## High-fat diet versus chow: cecal content lipids in 129S6/SvEvTac mice

129S6/SvEvTac mice ate a grain-based chow or a purified diet with 60% of calories from fat between 7 and 11 weeks of age. High-fat-fed mice also drank placebo water from 6 weeks of age. Lipids in cecal contents, collected after a 2-hour fast, were measured by reversed-phase LC-MS in positive ion mode.

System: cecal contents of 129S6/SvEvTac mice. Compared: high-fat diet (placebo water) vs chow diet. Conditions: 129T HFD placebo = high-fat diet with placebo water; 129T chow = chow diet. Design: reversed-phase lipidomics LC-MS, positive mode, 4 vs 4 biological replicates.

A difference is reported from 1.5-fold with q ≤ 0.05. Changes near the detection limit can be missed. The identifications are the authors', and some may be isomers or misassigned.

Of 99 compounds tested, 18 were higher and 19 lower in “129T HFD placebo” than in “129T chow”.

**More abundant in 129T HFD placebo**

| Metabolite | Factor | Consistent replicates | q |
| --- | --- | --- | --- |
| PC P-38:5 or PC O-38:6 | 11x | 4/4 | 0.002 |
| PE 40:6 | 8.7x | 4/4 | 0.002 |
| PC 38:4 | 7.7x | 4/4 | 0.004 |
| CE 20:4 | 6.8x | 4/4 | 0.002 |
| PE P-36:3 or PE O-36:4 | 6.8x | 4/4 | 0.02 |
| PE 38:6 | 6.2x | 3/3 | 0.03 |
| PC 38:3 | 6.1x | 4/4 | 0.02 |
| TG 51:0 | 4.9x | 4/4 | 0.02 |
| CE 18:0 | 4.7x | 4/4 | 0.004 |
| PE 38:4 | 3.9x | 4/4 | 0.02 |
| PC 40:6 | 3.9x | 4/4 | 0.02 |
| TG 45:1 | 3.4x | 3/3 | 0.05 |
| PE 36:1 | 3.3x | 4/4 | 0.02 |
| CE 18:1 | 3.2x | 4/4 | 0.02 |
| TG 49:0 | 3.2x | 4/4 | 0.03 |
| PC 36:4 | 2.9x | 4/4 | 0.02 |
| PE P-36:2 or PE O-36:3 | 2.7x | 4/4 | 0.02 |
| PC 36:1 | 2.3x | 4/4 | 0.05 |

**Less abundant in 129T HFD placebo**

| Compound | Factor | Consistent replicates | q |
| --- | --- | --- | --- |
| PE 32:0 | 650x | 4/4 | 0.0004 |
| LPC 18:2 | 72x | 4/4 | 0.005 |
| Cer 18:1;O2/24:1 | 54x | 2/2 | 0.002 |
| SM 18:1;O2/24:1 | 42x | 3/3 | 0.001 |
| PC 16:0_20:4 | 34x | 4/4 | 0.0003 |
| SM 18:1;O2/24:0 | 32x | 4/4 | 0.006 |
| PC 32:2 | 23x | 2/2 | 0.01 |
| CE 20:3 | 19x | 4/4 | 0.002 |
| SM 18:1;O2/14:0 | 18x | 2/2 | 0.005 |
| LPC 18:1 | 11x | 4/4 | 0.01 |
| LPE 16:0 | 8.9x | 4/4 | 0.004 |
| PS 36:1 | 7.2x | 4/4 | 0.02 |
| PC 34:3 | 6.8x | 4/4 | 0.004 |
| CE 22:6 | 5.3x | 3/3 | 0.02 |
| PC 36:3 | 4.3x | 4/4 | 0.008 |
| PE 34:2 | 4.2x | 4/4 | 0.004 |
| SM 18:1;O2/18:0 | 4.2x | 4/4 | 0.04 |
| Sphingosine | 3.3x | 4/4 | 0.02 |
| LPC 16:0 | 3.1x | 4/4 | 0.05 |

The rises include phospholipids carrying long polyunsaturated chains, such as PE 40:6, PE 38:6, PC 38:4 and an ether-linked PC 38:5. Losses include PE 32:0, LPC 18:2, Cer 18:1;O2/24:1 and several sphingomyelins. Dietary lipid reaching the cecum contributes to these differences.